Human blood serum proteome after depletion of abundant proteins, tuberculosis validation cohort

Serum came from adults who were healthy and negative on the interferon-gamma release assay, from people with latent tuberculosis infection, and from patients with active pulmonary or extrapulmonary tuberculosis. The six most abundant serum proteins were immunodepleted, and the remaining proteins were digested with trypsin and quantified by data-independent (SWATH) mass spectrometry. This page covers the independent validation cohort with all groups combined.

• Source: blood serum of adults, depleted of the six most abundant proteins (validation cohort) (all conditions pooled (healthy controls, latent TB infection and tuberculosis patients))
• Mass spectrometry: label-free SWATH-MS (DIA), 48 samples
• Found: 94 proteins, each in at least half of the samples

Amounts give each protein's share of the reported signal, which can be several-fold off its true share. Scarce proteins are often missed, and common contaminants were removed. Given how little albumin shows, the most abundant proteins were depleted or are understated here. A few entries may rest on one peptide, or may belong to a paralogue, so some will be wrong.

1. Hemopexin (HPX)  12%
2. Alpha-2-macroglobulin (A2M)  12%
3. Complement C3 (C3)  10%
4. Ceruloplasmin (CP)  4.7%
5. Alpha-1-acid glycoprotein 1 (ORM1)  3.5%
6. Plasminogen (PLG)  3%
7. Vitamin D-binding protein (GC)  3%
8. Apolipoprotein A-I (APOA1)  2.9%
9. Alpha-1-antichymotrypsin (SERPINA3)  2.8%
10. Alpha-1B-glycoprotein (A1BG)  2.6%
11. Inter-alpha-trypsin inhibitor heavy chain H2 (ITIH2)  2.5%
12. Plasma protease C1 inhibitor (SERPING1)  2.2%
13. Beta-2-glycoprotein 1 (APOH)  2.2%
14. Complement factor H (CFH)  1.9%
15. Alpha-1-acid glycoprotein 2 (ORM2)  1.9%
16. Pregnancy zone protein (PZP)  1.5%
17. Apolipoprotein B-100 (APOB)  1.4%
18. Vitronectin (VTN)  1.4%
19. Prothrombin (F2)  1.3%
20. Inter-alpha-trypsin inhibitor heavy chain H1 (ITIH1)  1.3%
21. Histidine-rich glycoprotein (HRG)  1.2%
22. Kininogen-1 (KNG1)  1.1%
23. Complement factor B (CFB)  1%
24. Transthyretin (TTR)  1%
25. Apolipoprotein A-IV (APOA4)  0.78%
26. Afamin (AFM)  0.78%
27. Complement C1r subcomponent (C1R)  0.73%
28. N-acetylmuramoyl-L-alanine amidase (PGLYRP2)  0.72%
29. Inter-alpha-trypsin inhibitor heavy chain H4 (ITIH4)  0.68%
30. Angiotensinogen (AGT)  0.64%
31. Zinc-alpha-2-glycoprotein (AZGP1)  0.61%
32. Complement C5 (C5)  0.58%
33. Apolipoprotein A-II (APOA2)  0.53%
34. Platelet basic protein (PPBP)  0.51%
35. Antithrombin-III (SERPINC1)  0.51%
36. Complement C1q subcomponent subunit B (C1QB)  0.49%
37. Leucine-rich alpha-2-glycoprotein (LRG1)  0.48%
38. Clusterin (CLU)  0.44%
39. Alpha-2-HS-glycoprotein (AHSG)  0.43%
40. Gelsolin (GSN)  0.41%
41. Retinol-binding protein 4 (RBP4)  0.36%
42. Protein AMBP (AMBP)  0.34%
43. Apolipoprotein E (APOE)  0.3%
44. Complement component C9 (C9)  0.3%
45. Complement component C7 (C7)  0.26%
46. Complement component C6 (C6)  0.25%
47. Pigment epithelium-derived factor (SERPINF1)  0.24%
48. Heparin cofactor 2 (SERPIND1)  0.23%
49. Albumin (ALB)  0.22%
50. Serotransferrin (TF)  0.21%
51. Complement component C8 gamma chain (C8G)  0.21%
52. Apolipoprotein C-III (APOC3)  0.21%
53. Complement C1q subcomponent subunit C (C1QC)  0.18%
54. Complement component C8 alpha chain (C8A)  0.17%
55. Complement C4-B (C4B)  0.15%
56. Inter-alpha-trypsin inhibitor heavy chain H3 (ITIH3)  0.14%
57. Plasma kallikrein (KLKB1)  0.14%
58. Complement C1s subcomponent (C1S)  0.14%
59. Fibronectin (FN1)  0.13%
60. Insulin-like growth factor-binding protein complex acid labile subunit (IGFALS)  0.13%
61. Alpha-2-antiplasmin (SERPINF2)  0.12%
62. Serum paraoxonase/arylesterase 1 (PON1)  0.11%
63. Complement factor I (CFI)  0.11%
64. Complement component C8 beta chain (C8B)  0.096%
65. Carboxypeptidase N subunit 2 (CPN2)  0.091%
66. Complement C4-A (C4A)  0.074%
67. Complement C2 (C2)  0.071%
68. Carboxypeptidase B2 (CPB2)  0.063%
69. Fetuin-B (FETUB)  0.058%
70. C4b-binding protein alpha chain (C4BPA)  0.053%
71. Serum amyloid A-4 protein (SAA4)  0.052%
72. Coagulation factor XII (F12)  0.051%
73. Immunoglobulin heavy constant mu (IGHM)  0.04%
74. Thrombospondin-1 (THBS1)  0.028%
75. Complement C1q subcomponent subunit A (C1QA)  0.028%
76. Serum amyloid P-component (APCS)  0.027%
77. Kallistatin (SERPINA4)  0.025%
78. Thyroxine-binding globulin (SERPINA7)  0.022%
79. Phosphatidylinositol-glycan-specific phospholipase D (GPLD1)  0.022%
80. Tetranectin (CLEC3B)  0.019%
81. Apolipoprotein M (APOM)  0.019%
82. Haptoglobin (HP)  0.017%
83. Biotinidase (BTD)  0.017%
84. Corticosteroid-binding globulin (SERPINA6)  0.013%
85. Apolipoprotein C-II (APOC2)  0.013%, found in 47 of 48
86. Lumican (LUM)  0.0057%
87. Galectin-3-binding protein (LGALS3BP)  0.0029%
88. U3 small nucleolar RNA-associated protein 4 homolog (UTP4)  0.0024%
89. Sex hormone-binding globulin (SHBG)  0.0021%, found in 47 of 48
90. Attractin (ATRN)  0.0016%
91. Platelet factor 4 (PF4)  0.0012%
92. Apolipoprotein D (APOD)  0.00059%
93. Adenosine receptor A2a (ADORA2A)  0.00028%
94. Regulator of nonsense transcripts 2 (UPF2)  0.00022%, found in 29 of 48

Hemopexin, alpha-2-macroglobulin and complement C3 top the list, which is typical of serum after immunodepletion. Albumin and serotransferrin rank far lower than they would in whole serum, which shows how well the depletion step worked. Acute-phase proteins such as alpha-1-acid glycoprotein 1 and alpha-1-antichymotrypsin are prominent. The cohort has 34 subjects, so some of the 48 replicates are repeat measurements of the same individuals.